# Oryza sativa LOC_Os03g31170, Inosine-uridine preferring nucleoside hydrolase family protein, expressed [Q84MH2]

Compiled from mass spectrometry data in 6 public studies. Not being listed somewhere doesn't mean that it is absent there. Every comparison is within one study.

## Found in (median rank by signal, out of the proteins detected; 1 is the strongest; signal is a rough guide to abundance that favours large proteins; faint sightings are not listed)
  leaf (Oryza sativa with Magnaporthe oryzae)	no. 820 of 2300 (1 study)
  shoot	no. 1300 of 4300 (1 study)
  shoot (Oryza sativa with Rhizoctonia solani)	no. 1300 of 4300 (1 study)
  anther	no. 1100 of 1600 (1 study)
  seedling	no. 2000 of 4200 (1 study)
  leaf	no. 4100 of 6200 (3 studies, 990 to 6900)